## Ser-His

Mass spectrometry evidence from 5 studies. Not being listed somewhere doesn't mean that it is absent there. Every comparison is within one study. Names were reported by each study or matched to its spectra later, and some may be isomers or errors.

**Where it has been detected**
* liver (Homo sapiens)	1 study
* jejunum lumen (Homo sapiens)	1 study
* intestinal lumen (Homo sapiens)	1 study
* stool (Homo sapiens)	1 study
* A549 cells (Homo sapiens)	1 study
* A549 cells (Homo sapiens with Rickettsia parkeri)	1 study
* cecal contents (Mus musculus)	1 study
* cecal contents (Mus musculus with Eggerthella lenta)	1 study
* large intestine contents (Mus musculus)	1 study
* large intestine contents (Mus musculus with Eggerthella lenta)	1 study
* small intestine contents (Mus musculus)	1 study
* small intestine contents (Mus musculus with Eggerthella lenta)	1 study